**Dihydrolipoyl dehydrogenase, mitochondrial (Dld) in Mus musculus (entries 1 to 288 of 576)**

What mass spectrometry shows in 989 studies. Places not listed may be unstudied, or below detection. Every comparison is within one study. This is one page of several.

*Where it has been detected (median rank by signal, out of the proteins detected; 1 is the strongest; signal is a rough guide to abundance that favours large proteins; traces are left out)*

adipose tissue	rank 47 of 6500 (1 study)
brown adipose tissue	rank 52 of 3800 (12 studies, middle half 48 to 69)
Purkinje cells	rank 44 of 2600 (1 study)
sperm	rank 74 of 4200 (3 studies, 36 to 79)
cortical cultures (Mus musculus with Human alphaherpesvirus 1)	rank 73 of 4100 (1 study)
heart infarct border zone	rank 65 of 2900 (1 study)
muscle-tendon junction	rank 72 of 3400 (1 study)
left ventricle	rank 85 of 4600 (7 studies, 41 to 240)
extensor digitorum longus muscle	rank 74 of 3400 (2 studies, 63 to 84)
cortical cultures	rank 86 of 4200 (1 study)
diaphragm	rank 100 of 6100 (1 study)
prefrontal cortex	rank 100 of 5600 (4 studies, 59 to 160)
heart left ventricle	rank 70 of 2500 (8 studies, middle half 63 to 87)
right ventricle	rank 100 of 4800 (4 studies, 53 to 230)
heart	rank 85 of 3300 (40 studies, middle half 68 to 120)
astrocytes	rank 130 of 6800 (2 studies, 90 to 160)
oocytes and preimplantation embryos	rank 79 of 2600 (1 study)
rectus femoris muscle	rank 80 of 2700 (1 study)
colon epithelium (Mus musculus with Citrobacter rodentium)	rank 120 of 6300 (1 study)
kidney	rank 110 of 4600 (29 studies, middle half 73 to 130)
kidney tubules	rank 130 of 6100 (2 studies, 120 to 140)
blastocyst	rank 110 of 4200 (5 studies, 95 to 250)
cultured hippocampal neurons	rank 110 of 4400 (1 study)
soleus muscle	rank 100 of 3500 (8 studies, middle half 69 to 170)
gastric epithelial cells	rank 110 of 4400 (1 study)
left atrium	rank 130 of 5300 (2 studies, 69 to 190)
skeletal muscle fibers	rank 68 of 1500 (3 studies, 63 to 260)
olfactory bulb	rank 110 of 3600 (3 studies, 76 to 110)
right atrium	rank 140 of 5500 (2 studies, 88 to 180)
small intestine epithelium	rank 120 of 4200 (2 studies)
cardiomyocytes	rank 74 of 1600 (4 studies, 50 to 89)
morula	rank 93 of 2400 (4 studies, 78 to 320)
muscle	rank 120 of 3500 (3 studies, 88 to 140)
frontal cortex	rank 130 of 4200 (3 studies, 120 to 280)
Y1 cells	rank 120 of 3400 (1 study)
MII oocytes	rank 130 of 3800 (4 studies, 81 to 300)
late 2-cell embryo	rank 150 of 5200 (2 studies, 71 to 230)
gastrocnemius muscle	rank 100 of 2300 (8 studies, middle half 86 to 150)
colon epithelial cells	rank 140 of 4700 (5 studies, 94 to 650)
aortic root	rank 110 of 2400 (1 study)
gonadal adipose tissue	rank 170 of 6400 (1 study)
skeletal muscle	rank 120 of 3000 (18 studies, middle half 99 to 180)
late 1-cell embryo	rank 160 of 5200 (2 studies, 73 to 240)
8-cell embryo	rank 94 of 1900 (4 studies, 81 to 120)
cornea	rank 73 of 1100 (1 study)
kidney cortex	rank 90 of 1700 (2 studies, 89 to 92)
mini-oocytes	rank 170 of 6000 (1 study)
striatum	rank 160 of 4700 (11 studies, middle half 140 to 190)
type II pneumocytes	rank 92 of 1600 (1 study)
E0771 cells	rank 180 of 6000 (1 study)
4-cell embryo	rank 97 of 1700 (4 studies, 75 to 110)
thalamus	rank 170 of 5200 (2 studies)
full-grown oocytes	rank 130 of 3200 (2 studies, 93 to 180)
germinal vesicle oocytes	rank 150 of 3800 (2 studies)
dorsal root ganglion	rank 220 of 7900 (3 studies, 220 to 240)
forebrain excitatory neurons	rank 170 of 4700 (1 study)
corpus callosum	rank 180 of 5100 (2 studies, 140 to 220)
triceps brachii muscle	rank 110 of 2000 (1 study)
brain endothelial cells	rank 140 of 3100 (7 studies, 89 to 320)
dentate gyrus	rank 160 of 3800 (2 studies)
cerebral cortex	rank 170 of 4400 (16 studies, middle half 130 to 260)
forebrain	rank 180 of 4700 (2 studies, 92 to 270)
submandibular gland	rank 160 of 3900 (1 study)
pancreatic islets	rank 200 of 5500 (7 studies, 84 to 310)
epididymal white adipose tissue	rank 190 of 4800 (5 studies, 82 to 280)
small intestine	rank 190 of 5200 (3 studies, 100 to 340)
cerebellum	rank 160 of 3600 (11 studies, middle half 130 to 200)
medial prefrontal cortex	rank 130 of 2400 (1 study)
quadriceps muscle	rank 150 of 3100 (3 studies, 130 to 310)
1-cell embryo	rank 120 of 2000 (2 studies, 120 to 130)
2-cell embryo	rank 120 of 1800 (2 studies, 110 to 130)
NSC-34 cells	rank 220 of 6300 (1 study)
KP-1 cells	rank 170 of 3600 (1 study)
hippocampus	rank 180 of 4100 (49 studies, middle half 120 to 220)
large intestine	rank 240 of 7300 (1 study)
hippocampal graft (Homo sapiens with Mus musculus)	rank 250 of 7600 (1 study)
tibialis anterior muscle	rank 130 of 1900 (4 studies, 90 to 240)
jejunum	rank 200 of 4500 (4 studies, 170 to 310)
visceral adipose tissue	rank 240 of 6300 (2 studies, 220 to 260)
reprogrammed hepatocytes	rank 190 of 3800 (1 study)
brain	rank 200 of 4400 (46 studies, middle half 160 to 280)
testis	rank 210 of 4800 (10 studies, middle half 150 to 300)
metaphase II oocytes	rank 130 of 1600 (1 study)
stomach	rank 280 of 7700 (3 studies, 200 to 500)
lacrimal gland	rank 120 of 1500 (1 study)
bone marrow-derived dendritic cells (Mus musculus with Murine coronavirus)	rank 160 of 2600 (1 study)
subcutaneous white adipose tissue	rank 250 of 6100 (3 studies, 170 to 470)
flexor digitorum brevis muscle	rank 130 of 1700 (1 study)
lymph node fibroblastic reticular cells	rank 170 of 2800 (1 study)
cortex	rank 160 of 2500 (5 studies, 150 to 170)
thoracic aorta	rank 220 of 4400 (2 studies, 120 to 320)
KPK cells	rank 200 of 3700 (1 study)
circle of Willis	rank 210 of 4000 (1 study)
MH22a cells	rank 260 of 6300 (1 study)
glomeruli	rank 340 of 9700 (1 study)
motor cortex	rank 160 of 2100 (1 study)
spinal cord	rank 200 of 3300 (6 studies, 120 to 250)
kidney (Mus musculus with Mouse kidney parvovirus)	rank 160 of 2100 (1 study)
sublingual gland	rank 220 of 3900 (1 study)
ovary	rank 290 of 6900 (2 studies, 210 to 380)
subcutaneous adipose tissue	rank 280 of 6200 (2 studies, 230 to 330)
LLC cells	rank 260 of 5500 (1 study)
ventral tegmental area	rank 200 of 3200 (1 study)
glomerulus	rank 230 of 4200 (5 studies, 160 to 310)
mIMCD-3 cells	rank 250 of 5100 (2 studies, 190 to 320)
J774A.1 cells	rank 280 of 5900 (1 study)
midbrain	rank 260 of 5100 (1 study)
cecum	rank 240 of 4200 (1 study)
cortical neurons (Mus musculus with West Nile virus)	rank 260 of 4800 (1 study)
cortico-hippocampal neurons	rank 230 of 3800 (1 study)
LM3 cells	rank 280 of 5800 (1 study)
round spermatids	rank 290 of 6100 (2 studies, 190 to 390)
osteoclasts	rank 220 of 3400 (1 study)
B16 cells	rank 280 of 5600 (1 study)
nucleus accumbens	rank 160 of 1700 (4 studies, 100 to 190)
neural retina	rank 300 of 6200 (2 studies, 200 to 400)
Hoxb8-FL cells	rank 200 of 2600 (1 study)
BMA3.1A7 cells	rank 290 of 5500 (1 study)
hepatocytes	rank 230 of 3600 (6 studies, 140 to 470)
B16-F10 cells	rank 330 of 7400 (1 study)
mesangial cells	rank 230 of 3500 (1 study)
oocytes	rank 180 of 2000 (8 studies, middle half 120 to 330)
pulmonary artery smooth muscle cells	rank 190 of 2200 (1 study)
back skin dermis	rank 170 of 1900 (1 study)
N9 microglia	rank 320 of 6300 (1 study)
hippocampal neurons	rank 340 of 7300 (2 studies, 190 to 500)
kidney glomerulus	rank 380 of 8800 (1 study)
Hoxb8-derived macrophages	rank 290 of 5100 (2 studies, 280 to 300)
pancreas	rank 280 of 4800 (4 studies, 160 to 370)
abscess interface (Mus musculus with Staphylococcus aureus)	rank 190 of 2200 (1 study)
ventral mesencephalon	rank 160 of 1500 (1 study)
primary neurons	rank 290 of 5000 (2 studies, 260 to 330)
liver-recruited macrophages	rank 280 of 4600 (1 study)
suprachiasmatic nucleus	rank 160 of 1500 (1 study)
colon absorptive progenitor cells	rank 170 of 1600 (1 study)
liver	rank 280 of 4400 (98 studies, middle half 220 to 380)
hippocampal slice culture	rank 180 of 1800 (1 study)
intestinal epithelial cells	rank 370 of 7300 (1 study)
proximal colon	rank 330 of 5900 (1 study)
medial forebrain bundle	rank 170 of 1500 (1 study)
BV-2 cells	rank 340 of 6000 (5 studies, 160 to 370)
aortic arch	rank 180 of 1700 (3 studies, 180 to 490)
IMG microglial cells	rank 380 of 7700 (2 studies, 340 to 430)
caudate putamen	rank 170 of 1500 (1 study)
lung adenocarcinoma cells	rank 320 of 5500 (1 study)
immortalized bone marrow-derived macrophages	rank 290 of 4400 (5 studies, 260 to 560)
colon enterocytes	rank 170 of 1500 (1 study)
small cell lung cancer cells	rank 340 of 5700 (1 study)
hypothalamus	rank 280 of 3900 (9 studies, middle half 190 to 470)
induced regulatory T cells	rank 280 of 3800 (1 study)
C2C12 myotubes	rank 270 of 3700 (4 studies, 180 to 760)
ear dermis	rank 200 of 2000 (1 study)
kidney medullary cells	rank 300 of 4200 (1 study)
peritoneal mast cells	rank 320 of 4700 (1 study)
mixed forebrain culture	rank 270 of 3300 (1 study)
gonadal white adipocytes	rank 410 of 7600 (1 study)
preosteoclasts	rank 350 of 5600 (1 study)
distal colon	rank 370 of 6000 (1 study)
microglia	rank 360 of 5600 (10 studies, middle half 290 to 580)
brainstem	rank 280 of 3300 (1 study)
kidney abscess (Mus musculus with Staphylococcus aureus)	rank 230 of 2100 (1 study)
spinal cord neural stem cells	rank 370 of 5400 (1 study)
colon (Mus musculus with Citrobacter rodentium)	rank 350 of 4700 (1 study)
RAW264.7 cells	rank 310 of 3800 (6 studies, 190 to 650)
hematopoietic progenitor cells	rank 420 of 6600 (1 study)
bEnd.3 cells	rank 370 of 5300 (2 studies, 330 to 420)
liver endothelial cells	rank 330 of 4100 (1 study)
MIN6 cells	rank 390 of 5600 (2 studies, 340 to 430)
superior mesenteric artery	rank 250 of 2400 (1 study)
colon crypt stem cells	rank 210 of 1600 (1 study)
hippocampal CA pyramidal cell layer	rank 320 of 3800 (1 study)
retina	rank 290 of 3000 (16 studies, middle half 210 to 350)
colon secretory progenitor cells	rank 180 of 1100 (1 study)
intestine	rank 410 of 6000 (4 studies, 97 to 840)
primary hepatocytes	rank 380 of 4900 (2 studies, 280 to 480)
pelvis	rank 420 of 6100 (1 study)
MutuDC cells	rank 440 of 6400 (1 study)
tendon	rank 300 of 3000 (2 studies, 67 to 540)
fibroblasts	rank 440 of 6400 (2 studies, 280 to 610)
glomerular endothelial cells	rank 360 of 4000 (1 study)
splenic red pulp macrophages	rank 450 of 6400 (1 study)
spleen B cells	rank 430 of 5900 (2 studies, 340 to 530)
forearm bone	rank 450 of 6400 (1 study)
cerebral microvessels	rank 280 of 2300 (1 study)
T cells	rank 410 of 5100 (4 studies, 180 to 1200)
primary myoblasts	rank 410 of 5000 (2 studies, 220 to 600)
activated splenocytes	rank 410 of 5000 (1 study)
thymus	rank 520 of 7800 (3 studies, 430 to 540)
lineage-negative bone marrow cells	rank 370 of 4000 (1 study)
cortical thymic epithelial cells	rank 320 of 2900 (1 study)
neuroblastoma tumor	rank 530 of 8200 (2 studies, 440 to 620)
embryo head	rank 510 of 7400 (1 study)
macrophages	rank 440 of 5500 (2 studies, 380 to 500)
B cells	rank 460 of 6000 (3 studies, 420 to 880)
colon	rank 350 of 3400 (11 studies, middle half 320 to 400)
pancreatic beta cells	rank 310 of 2700 (2 studies, 110 to 520)
spinal cord stem cell cultures	rank 420 of 4900 (1 study)
MEF cells	rank 440 of 5100 (1 study)
peritoneal macrophages	rank 510 of 6800 (1 study)
cortical neurons	rank 430 of 4900 (9 studies, middle half 360 to 510)
cochlea	rank 220 of 1300 (1 study)
Neuro-2a cells	rank 460 of 5200 (4 studies, 410 to 840)
cortical astrocytes	rank 400 of 3900 (2 studies, 300 to 490)
Th2 cells	rank 540 of 7200 (2 studies, 210 to 870)
aorta	rank 340 of 2800 (6 studies, 200 to 460)
bone marrow-derived dendritic cells	rank 340 of 2900 (2 studies, 190 to 490)
NCU10K cells	rank 380 of 3600 (1 study)
embryonic cerebral cortex	rank 500 of 6200 (2 studies, 360 to 650)
lung fibroblasts	rank 540 of 7100 (1 study)
lung tumor	rank 460 of 5000 (2 studies, 450 to 460)
intestinal organoids	rank 440 of 4600 (3 studies, 290 to 590)
cancer-associated fibroblasts	rank 480 of 5500 (1 study)
blood basophils	rank 400 of 3700 (1 study)
paw skin	rank 540 of 6900 (2 studies, 380 to 710)
gonadal white adipose tissue	rank 210 of 1000 (1 study)
sciatic nerve	rank 490 of 5500 (6 studies, 320 to 2100)
embryo	rank 490 of 5400 (2 studies, 88 to 880)
activated B cells	rank 590 of 7800 (2 studies, 480 to 700)
CD4+ T cells	rank 540 of 6100 (9 studies, middle half 370 to 570)
cortical GFP-negative cells	rank 440 of 3900 (2 studies, 310 to 580)
marginal zone B cells	rank 500 of 4900 (1 study)
splenic marginal zone B cells	rank 500 of 4900 (1 study)
C2C12 cells	rank 560 of 6100 (2 studies, 440 to 680)
spermatocytes	rank 600 of 7000 (1 study)
skin fibroblasts	rank 530 of 5400 (1 study)
EpH4 cells	rank 310 of 1800 (1 study)
Ba/F3 cells	rank 510 of 4900 (3 studies, 500 to 940)
immortalized macrophages	rank 430 of 3400 (2 studies, 390 to 470)
urine	rank 320 of 2000 (1 study)
bone marrow-derived macrophages	rank 440 of 3600 (13 studies, middle half 350 to 610)
calvaria	rank 500 of 4600 (1 study)
3T3-L1 adipocytes	rank 400 of 3000 (1 study)
muscle stem cells	rank 570 of 5900 (2 studies, 130 to 1000)
alveolar type 2 cells	rank 460 of 3700 (1 study)
cultured microglia	rank 630 of 7000 (1 study)
pericytes	rank 530 of 5000 (1 study)
GT1-7 cells	rank 460 of 3700 (1 study)
pancreatic ductal adenocarcinoma xenograft (Homo sapiens with Mus musculus)	rank 400 of 2800 (1 study)
lung	rank 540 of 5000 (22 studies, middle half 380 to 810)
spleen	rank 590 of 6100 (13 studies, middle half 340 to 740)
CD8+ T cells	rank 620 of 6500 (15 studies, middle half 570 to 790)
alveolar macrophages	rank 480 of 4000 (1 study)
tenocytes	rank 610 of 6200 (1 study)
Pfa1 cells	rank 500 of 4100 (1 study)
granulosa cells	rank 450 of 3200 (1 study)
AML cells	rank 590 of 5600 (1 study)
somites	rank 680 of 7500 (1 study)
liver sinusoidal endothelial cells	rank 650 of 6500 (1 study)
dentate gyrus granule cell layer	rank 500 of 3700 (1 study)
bone marrow	rank 540 of 4400 (4 studies, 320 to 1800)
posterior presomitic mesoderm	rank 700 of 7400 (1 study)
bone marrow pro/pre-B cells	rank 530 of 4200 (1 study)
pancreatic epithelial cells	rank 600 of 5400 (1 study)
colonic mucus	rank 320 of 1500 (1 study)
blood progenitor cells	rank 750 of 8300 (1 study)
retinal progenitor cells	rank 570 of 4700 (1 study)
gastruloids	rank 590 of 5000 (1 study)
bone marrow monocytes	rank 530 of 4100 (1 study)
lymph node T cells	rank 700 of 7000 (1 study)
bone marrow inflammatory monocytes	rank 680 of 6700 (1 study)
Hoxb8-derived neutrophils	rank 520 of 3900 (1 study)
natural killer cells	rank 570 of 4600 (2 studies, 410 to 720)
back skin	rank 510 of 3600 (1 study)
iKras PDAC cells	rank 610 of 5100 (1 study)
anterior presomitic mesoderm	rank 740 of 7500 (1 study)
NIH-3T3 cells	rank 560 of 4300 (9 studies, middle half 500 to 600)
peritoneal exudate cells	rank 590 of 4700 (1 study)
cardiac outflow tract	rank 680 of 6200 (1 study)
pluripotent stem cells	rank 720 of 7000 (1 study)
colon tuft cells	rank 250 of 830 (1 study)
femur	rank 530 of 3700 (2 studies, 460 to 600)
feces (microbial community with Mus musculus)	rank 240 of 750 (1 study)
heart endothelial cells	rank 250 of 820 (1 study)
forepaw	rank 520 of 3500 (1 study)
spermatogonia	rank 680 of 5900 (2 studies, 440 to 930)
inhibitory forebrain neurons	rank 540 of 3800 (1 study)
trachea	rank 320 of 1300 (1 study)
AML12 cells	rank 570 of 4100 (3 studies, 460 to 1200)
pancreatic cancer cells	rank 770 of 7100 (1 study)
leukemia stem cells	rank 720 of 6100 (2 studies, 610 to 820)
LSK hematopoietic stem and progenitor cells	rank 360 of 1500 (1 study)
Renca cells	rank 280 of 920 (1 study)
spleen T cells	rank 540 of 3300 (1 study)
Paneth cells (Mus musculus with Salmonella enterica)	rank 640 of 4600 (1 study)
lung endothelial cells	rank 280 of 900 (1 study)
Hoxb8 progenitor cells	rank 660 of 4800 (1 study)
naive CD8+ T cells	rank 660 of 4700 (2 studies, 590 to 720)
mammary xenograft tumor (Homo sapiens with Mus musculus)	rank 870 of 8100 (1 study)